Title: rho Transcription termination factor Rho, Bacillus subtilis

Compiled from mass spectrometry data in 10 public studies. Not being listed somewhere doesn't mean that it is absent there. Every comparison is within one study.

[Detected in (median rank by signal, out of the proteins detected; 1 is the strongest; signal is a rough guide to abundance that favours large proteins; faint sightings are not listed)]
  cultured cells | no. 310 of 1700 (6 studies, 270 to 500)
  spores | no. 310 of 1500 (2 studies, 230 to 400)
  pellicle biofilm | no. 460 of 2500 (1 study)
  spores and germinating cells | no. 780 of 1500 (1 study)

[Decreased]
  Bacillus subtilis PY79 wild-type cells; 3% ethanol (60 min) vs untreated: 1.7× (n=3)
  Bacillus subtilis PY79 cells with clean deletion of rsbRA-rsbS and all other stressosome components; 3% ethanol (60 min) vs untreated, in stressosome deletion strain: 1.7× (n=3)
  Bacillus subtilis PY79 cells with stop codons in rsbRA and rsbS and deletion of other stressosome components; 3% ethanol (60 min) vs untreated, in rsbRA/rsbS stop-codon strain: 1.7× (n=3)
  Bacillus subtilis cultures grown in LB medium at 37 °C; 60 min at 54 °C vs before heat shock, wild type: 2× (n=3)
  Bacillus subtilis cultures grown in LB medium at 37 °C; 30 min at 54 °C vs before heat shock, ymcA deletion: 1.7× (n=3)
  Bacillus subtilis cultures grown in LB medium at 37 °C; 60 min at 54 °C vs before heat shock, ymcA deletion: 2.6× (n=3)